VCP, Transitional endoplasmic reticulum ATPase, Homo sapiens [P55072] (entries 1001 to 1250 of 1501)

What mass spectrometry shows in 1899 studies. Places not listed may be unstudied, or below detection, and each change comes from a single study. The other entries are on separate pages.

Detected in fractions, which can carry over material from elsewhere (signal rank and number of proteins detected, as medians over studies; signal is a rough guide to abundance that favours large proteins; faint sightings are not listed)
KG-1a cells, SMA-resistant membranes; #58 of 2700 (1 study)
engineered vascular tissue, soluble extract; #100 of 8100 (1 study)
KM12L4a cells, culture medium; #60 of 2700 (1 study)
HBEC34-KT cells, culture medium; #44 of 1400 (1 study)
H1650 cells, culture medium; #32 of 730 (1 study)
iPSC-derived astrocytes, extracellular vesicles (Homo sapiens with JC polyomavirus); #72 of 3600 (1 study)
LAPC-4 cells, extracellular vesicles; #90 of 5600 (1 study)
fetal cortex cerebroids, cellular CHAPS-soluble fraction; #63 of 2700 (1 study)
K562 cells, lysosomal insoluble fraction; #74 of 3600 (1 study)
MCF-7 cells, extracellular vesicles; #48 of 1500 (6 studies, 5 to 160)
MEG-01 cells, secretome; #61 of 2300 (1 study)
A3.01 cells, extracellular vesicles; #35 of 770 (1 study)
naive pluripotent stem cells, chromatin; #95 of 5600 (1 study)
bronchoalveolar lavage fluid, depleted of abundant proteins; #52 of 1700 (1 study)
MHCCLM3 cells, extracellular vesicles; #49 of 1500 (1 study)
YTS-1 cells, extracellular vesicles; #26 of 410 (1 study)
retinal pigment epithelium, mitochondria-enriched fraction; #83 of 4100 (1 study)
fibroblasts, cytosol; #100 of 6100 (1 study)
iPSC-derived motor neurons, synaptosomes; #75 of 3300 (1 study)
induced pluripotent stem cells, culture medium; #53 of 1600 (1 study)
glioma cells, extracellular vesicles; #42 of 980 (1 study)
WI-26 fibroblasts, culture medium; #60 of 2000 (1 study)
MDA-MB-231 cells, culture medium; #71 of 2700 (3 studies, 34 to 120)
LN-308 cells, culture medium; #45 of 1100 (1 study)
white matter, extracellular vesicles; #82 of 3500 (1 study)
HEK293 cells, nucleoplasm; #84 of 3700 (2 studies, 70 to 99)
lung microvascular endothelial cells, culture medium; #24 of 300 (1 study)
hippocampus, RIPA buffer extract; #91 of 4200 (1 study)
MIA PaCa-2 cells, membranes; #68 of 2300 (1 study)
iPSC-derived astrocytes, culture medium; #80 of 3100 (1 study)
fibroblasts, nucleus; #120 of 6600 (1 study)
fibroblasts, cytosol (Homo sapiens with Murine respirovirus); #110 of 5900 (1 study)
fibroblasts, nucleus (Homo sapiens with Murine respirovirus); #120 of 6600 (1 study)
MHCC97L cells, extracellular vesicles; #55 of 1500 (1 study)
breast cancer cell lines, culture medium; #55 of 1500 (1 study)
iPSC-derived astrocytes, extracellular vesicles; #89 of 3600 (1 study)
cancer-associated fibroblasts, culture medium; #72 of 2300 (2 studies, 48 to 95)
HPDE H6c7 cells, culture medium; #34 of 510 (1 study)
HepG2 cells, mitochondria; #62 of 1700 (1 study)
U937 cells, culture medium; #70 of 2100 (1 study)
red blood cells, membrane vesicles; #31 of 410 (1 study)
cerebral organoids, extracellular vesicles; #55 of 1300 (1 study)
fibroblasts, organelles (Homo sapiens with Murine respirovirus); #130 of 6700 (1 study)
LoVo cells, extracellular vesicles; #69 of 2000 (1 study)
MIHA cells, extracellular vesicles; #67 of 1800 (1 study)
pancreatic cancer cell lines, culture medium; #88 of 2900 (2 studies, 22 to 150)
HBEC3-KT cells, culture medium; #35 of 460 (1 study)
Man-13 embryonic stem cells, culture medium; #79 of 2300 (1 study)
A549 cells, culture medium; #88 of 2900 (2 studies, 45 to 130)
aorta, anion exchange early peak; #57 of 1200 (1 study)
fibroblasts, organelles; #140 of 6700 (1 study)
HCT116 cells, culture medium; #82 of 2400 (2 studies, 79 to 85)
hemodialysis filter membrane eluate, eluate; #54 of 1000 (1 study)
NB-EBC1 cells, plasma membrane; #120 of 5000 (1 study)
JEG-3 cells, extracellular vesicles; #70 of 1600 (1 study)
granulosa cells, culture medium; #16 of 85 (1 study)
foreskin fibroblasts, cytoplasm; #130 of 5900 (1 study)
H522 cells, culture medium; #62 of 1300 (1 study)
pancreatic cancer cell lines, nucleus; #93 of 2800 (1 study)
LoVo cells, culture medium; #81 of 2100 (1 study)
spinal cord, synaptoneurosomes; #130 of 5500 (1 study)
H1703 cells, culture medium; #59 of 1100 (1 study)
MDA-MB-231 cells, cytosol; #120 of 4200 (1 study)
HEK293T cells, REEP5-positive ER membrane vesicles; #110 of 3700 (1 study)
primary NK cells, extracellular vesicles; #76 of 1700 (1 study)
melanoma cells, 40S ribosomal subunits; #39 of 460 (1 study)
HEK293 cells, culture medium; #80 of 1900 (2 studies, 36 to 120)
HCT116 cells, nucleus; #110 of 3500 (3 studies, 37 to 170)
hippocampus, lysis buffer extract; #120 of 4300 (1 study)
brain, extracellular vesicles; #92 of 2400 (2 studies, 90 to 95)
HEK293T cells, culture medium; #74 of 1600 (1 study)
SW480 cells, culture medium; #110 of 3700 (2 studies, 100 to 120)
HCT116 cells, membranes; #100 of 3100 (2 studies, 72 to 140)
prostate cancer cells, culture medium; #120 of 3600 (2 studies, 54 to 180)
MOLM-13 cells, mitochondria; #89 of 2100 (1 study)
blood, depleted of abundant proteins; #52 of 710 (1 study)
HEK293T cells, SEC61b-positive ER membrane vesicles; #81 of 1700 (1 study)
H2228 cells, culture medium; #72 of 1300 (1 study)
gastric mucus, mucus; #62 of 970 (1 study)
bronchial epithelial cells, apical secretome; #45 of 500 (1 study)
Brodmann area 39 cortex, sarkosyl-insoluble fraction; #70 of 1200 (1 study)
Jurkat cells, SMA-resistant membranes; #80 of 1500 (1 study)
nasal epithelial cells, mucus; #130 of 4000 (1 study)
Jurkat cells, nucleus; #91 of 1900 (1 study)
COLO 205 cells, culture medium; #99 of 2200 (1 study)
angular gyrus, Sarkosyl-soluble fraction; #130 of 4000 (1 study)
BEAS-2B cells, cytoplasm; #130 of 3800 (1 study)
HEK293T cells, FUS droplets; #100 of 2400 (1 study)
bronchial epithelial cells, mucus; #140 of 4000 (1 study)
frontal cortex, high-speed pellet; #71 of 1100 (1 study)
circulating angiogenic cells, culture medium; #72 of 1100 (1 study)
H3255 cells, culture medium; #63 of 840 (1 study)
vascular smooth muscle cells, extracellular vesicles; #110 of 2300 (2 studies, 84 to 130)
kidney organoids, extracellular matrix; #130 of 3500 (1 study)
blood vessel organoids, secretome; #50 of 510 (1 study)
A431 cells, culture medium; #76 of 1100 (1 study)
HCC4006 cells, culture medium; #66 of 850 (1 study)
skin, cellular extract; #87 of 1500 (1 study)
HS-5 cells, culture medium; #99 of 1900 (1 study)
MOLM-14 cells, extracellular vesicles; #120 of 2800 (1 study)
cerebral cortex, synaptoneurosomes; #170 of 5400 (1 study)
BJ fibroblasts, protein aggregates; #88 of 1500 (1 study)
HT-29 cells, culture medium; #110 of 2200 (1 study)
AsPC-1 cells, culture medium; #85 of 1300 (1 study)
cerebral cortex, microvessels; #180 of 6100 (1 study)
IMR-90 cells, soluble fraction; #200 of 7100 (1 study)
MDA-MB-231 cells, extracellular vesicles; #92 of 1500 (8 studies, middle half 76 to 150)
virions (Human betaherpesvirus 5 with Homo sapiens); #110 of 2300 (2 studies, 57 to 170)
trophectoderm stem cells, extracellular vesicles; #110 of 2300 (1 study)
RL95-2 cells, extracellular vesicles; #92 of 1400 (1 study)
plasma cells, cell surface; #140 of 3500 (1 study)
placenta, culture medium; #47 of 360 (1 study)
PLB-985 cells, extracellular vesicles; #96 of 1500 (1 study)
1411H cells, culture medium; #78 of 990 (1 study)
pancreatic cells, culture medium; #48 of 370 (1 study)
aorta, anion exchange late peak; #87 of 1200 (1 study)
K562 cells, mitochondria; #140 of 3100 (1 study)
cancer-associated myofibroblasts, culture medium; #81 of 1000 (1 study)
HT-29 cells, extracellular vesicles; #120 of 2300 (1 study)
ASC52telo cells, extracellular vesicles; #160 of 3700 (1 study)
substantia nigra pars compacta, neuromelanin granules; #88 of 1200 (1 study)
amniotic epithelial cells, culture medium; #77 of 890 (1 study)
3D bone model, culture medium; #120 of 2300 (1 study)
HCA2 fibroblasts, cytosol; #45 of 300 (1 study)
iPSC-derived cardiomyocytes, culture medium; #100 of 1500 (1 study)
PLB-985 cells, extracellular vesicles (Homo sapiens with Aspergillus fumigatus); #100 of 1500 (1 study)
HEK293F cells, cytoplasm; #200 of 5700 (1 study)
PANC-1 cells, extracellular vesicles; #140 of 2500 (1 study)
H1299 cells, extracellular vesicles; #69 of 640 (1 study)
retina, RIPA buffer extract; #190 of 4600 (1 study)
HEK293T cells, microsomes; #220 of 6400 (1 study)
pancreatic cancer cell lines, cell surface; #170 of 3600 (1 study)
U937-derived macrophages, culture medium; #38 of 180 (1 study)
pancreatic stellate cells, culture medium; #130 of 2100 (1 study)
Expi293F cells, extracellular vesicles; #160 of 2900 (1 study)
endothelial cell-pericyte junctions, cell-cell junctions; #73 of 630 (1 study)
retina, lysis buffer extract; #190 of 4400 (1 study)
brain, total lysate; #96 of 1100 (1 study)
adipocytes, culture medium; #120 of 1600 (1 study)
liver, microsomes; #180 of 3800 (1 study)
CD8+ T cells, extracellular vesicles; #72 of 580 (1 study)
H1975 cells, culture medium; #91 of 920 (2 studies, 90 to 92)
RPE-1 cells, culture medium; #34 of 130 (1 study)
MDS-L cells, nucleus; #150 of 2400 (1 study)
brain microvessels, microvessels; #120 of 1600 (1 study)
MCF-7 cells, culture medium; #75 of 580 (1 study)
platelets, secretome; #140 of 1900 (1 study)
DOK cells, migrasomes; #150 of 2300 (1 study)
NB-19 cells, culture medium; #86 of 750 (1 study)
OMM2.5 cells, extracellular vesicles; #130 of 1600 (1 study)
BxPC-3 cells, culture medium; #160 of 2600 (1 study)
U2OS cells, microtubule-enriched residue; #170 of 2800 (1 study)
fibroblasts, mitochondria; #160 of 2300 (1 study)
umbilical vein endothelial cells, mitochondria (Homo sapiens with Acinetobacter baumannii); #160 of 2600 (1 study)
breast cancer bone metastatic cells, Dact1 condensates; #110 of 1100 (1 study)
HEK293 cells, mitochondria; #190 of 3400 (5 studies, 130 to 730)
DiFi cells, supermeres; #110 of 1100 (2 studies, 91 to 130)
neutrophils, cytosol; #100 of 980 (2 studies, 85 to 120)
MCF7 cells, nucleus; #100 of 980 (1 study)
SK-BR-3 cells, membranes; #160 of 2500 (1 study)
RPE1 cells, chromatin; #230 of 4600 (1 study)
breast adipose tissue, extracellular vesicles; #160 of 2300 (1 study)
glomerulus, cellular fraction; #160 of 2300 (1 study)
NBL-S cells, plasma membrane; #230 of 4800 (1 study)
COLO 205 cells, extracellular vesicles; #150 of 2100 (1 study)
salivary pellicle, pellicle; #71 of 450 (1 study)
N/TERT keratinocytes, culture medium; #92 of 740 (1 study)
Kelly cells, culture medium; #90 of 690 (1 study)
endometrial tumor, extracellular vesicles; #100 of 900 (1 study)
HaCaT cells, culture medium; #120 of 1200 (2 studies, 89 to 150)
Jurkat cells, extracellular vesicles; #190 of 3100 (2 studies, 37 to 350)
SH-SY5Y cells, mitochondria; #190 of 3000 (1 study)
amniotic mesenchymal stem cells, culture medium; #110 of 970 (1 study)
PC-3 cells, extracellular vesicles; #110 of 1000 (3 studies, 43 to 270)
MCF7 cells, cytosol; #100 of 810 (1 study)
SW480 cells, extracellular vesicles; #140 of 1600 (2 studies, 91 to 190)
HEK293F cells, microsomes; #210 of 3500 (1 study)
NGP cells, plasma membrane; #270 of 5500 (1 study)
bone marrow mesenchymal stem cells, culture medium; #100 of 760 (2 studies, 84 to 120)
lung, soluble fraction; #180 of 2300 (1 study)
glioblastoma cells, mitochondria-associated membranes; #320 of 7500 (1 study)
AGS cells, extracellular vesicles (Homo sapiens with Helicobacter pylori); #150 of 1600 (1 study)
dental pulp stem cells, culture medium; #180 of 2300 (1 study)
metastatic melanoma tissue, extracellular vesicles; #290 of 6000 (1 study)
platelets, extracellular vesicles; #110 of 810 (1 study)
HCT116 cells, extracellular vesicles; #160 of 1800 (1 study)
umbilical vein endothelial cells, mitochondria; #210 of 2900 (1 study)
prefrontal cortex, small extracellular vesicles; #80 of 440 (1 study)
neuroblastoma xenograft, plasma membrane; #250 of 4300 (1 study)
fetal cortex cerebroids, soluble ECM fraction; #200 of 2800 (1 study)
brain, sarkosyl-insoluble fraction; #190 of 2500 (1 study)
IMR-90 cells, lysosomes; #140 of 1300 (1 study)
mesenchymal stromal cells, extracellular vesicles; #180 of 2200 (1 study)
neuroblastoma tumoroids, culture medium; #140 of 1200 (1 study)
HT-1197 cells, amyloid fraction; #150 of 1500 (1 study)
aortic valve, core matrisome extract; #110 of 740 (1 study)
U2OS cells, mitochondria-enriched membranes; #250 of 3900 (1 study)
monocyte-derived macrophages, culture medium; #120 of 930 (1 study)
A549 cells, cytosol; #59 of 210 (1 study)
CD4+ T cells, extracellular vesicles; #130 of 1000 (1 study)
AGS cells, extracellular vesicles; #160 of 1400 (1 study)
U2OS cells, mitochondrial membranes; #250 of 3600 (1 study)
H69AR cells, membranes; #120 of 830 (1 study)
adipose-derived mesenchymal stromal cells, culture medium; #130 of 880 (3 studies, 110 to 180)
natural killer cells, extracellular vesicles; #110 of 700 (1 study)
induced pluripotent stem cells, mitochondria-enriched membranes; #250 of 3300 (1 study)
trophectoderm stem cells, nanovesicles; #200 of 2100 (1 study)
tumoroids, culture medium; #120 of 760 (1 study)
HepG2 cells, culture medium; #150 of 1100 (1 study)
THP-1 cells, culture medium; #200 of 2000 (1 study)
mesenchymal stem cells, culture medium; #140 of 950 (1 study)
fibroblasts, mitochondria-enriched membranes; #250 of 3100 (1 study)
16HBE14o- cells, microvesicles (Homo sapiens with Mycobacteroides abscessus); #300 of 4500 (1 study)
Kelly cells, plasma membrane; #260 of 3400 (1 study)
apoptotic bodies, extracellular vesicles; #210 of 2200 (1 study)
HD-MB03 cells, nucleus; #210 of 2200 (1 study)
K562 cells, extracellular vesicles; #190 of 1700 (2 studies, 130 to 250)
H1299 cells, nuclear inclusions; #260 of 3300 (1 study)
Caco-2 cells, culture medium; #210 of 2100 (2 studies, 180 to 230)
T98G cells, culture medium; #97 of 450 (1 study)
MDA-MB-231 cells, nucleus; #310 of 4600 (1 study)
regulatory T cells, extracellular vesicles; #130 of 840 (1 study)
liver, mitochondria; #100 of 480 (1 study)
aortic valve, extracellular vesicles; #140 of 900 (1 study)
frontal cortex, aggregate-depleted supernatant; #190 of 1500 (1 study)
MDA-MB-231 cells, perchloric acid-soluble fraction; #110 of 540 (1 study)
MHCC97L cells, culture medium; #160 of 1100 (1 study)
HAP1 cells, nucleus; #240 of 2400 (1 study)
U2OS cells, mitochondria; #220 of 2100 (1 study)
spinal microtissues, culture medium; #140 of 830 (1 study)
foreskin fibroblasts, nucleus; #330 of 4500 (1 study)
myeloma plasma cells, cell surface; #220 of 2000 (1 study)
THP-1 macrophages, culture medium; #170 of 1200 (3 studies, 76 to 220)
OE21 cells, culture medium; #170 of 1200 (1 study)
MM.1S cells, cell surface; #270 of 2900 (1 study)
blood plasma, extracellular vesicles; #150 of 880 (7 studies, 100 to 360)
KE-37 cells, centrosomes; #280 of 3000 (1 study)
keratinocytes, culture medium; #190 of 1400 (2 studies, 180 to 190)
virions (Zaire ebolavirus with Homo sapiens); #290 of 3300 (1 study)
hTERT-RPE1 cells, culture medium; #120 of 540 (1 study)
HL-60 cells, SMA-resistant membranes; #190 of 1400 (1 study)
aorta, whole extract; #180 of 1200 (1 study)
MCF7 cells, membrane and organelle fraction; #220 of 1800 (1 study)
HCC4011 cells, culture medium; #150 of 850 (1 study)
breast, extracellular matrix; #120 of 540 (1 study)
bone marrow, extracellular vesicles; #160 of 950 (1 study)
U2OS cells, nucleus; #250 of 2300 (2 studies, 140 to 370)
prefrontal cortex, large extracellular vesicles; #170 of 1100 (1 study)
KU812 cells, RNA-binding proteome; #200 of 1400 (1 study)
blood plasma, depleted of abundant proteins; #200 of 1400 (5 studies, 89 to 760)